Title: TG 10:0_12:0_18:2

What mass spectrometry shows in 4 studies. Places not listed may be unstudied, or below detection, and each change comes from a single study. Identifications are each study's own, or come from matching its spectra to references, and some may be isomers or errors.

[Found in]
- blood (Homo sapiens)  1 study
- white adipose tissue (Homo sapiens)  1 study
- ear skin (Mus musculus)  1 study
- skeletal muscle (Mus musculus)  1 study
- white adipose tissue (Mus musculus)  1 study

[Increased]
- blood plasma of B16F10 melanoma-bearing C57BL/6 mice; low vs high oleic acid diet, both with vehicle: 200× (n=6)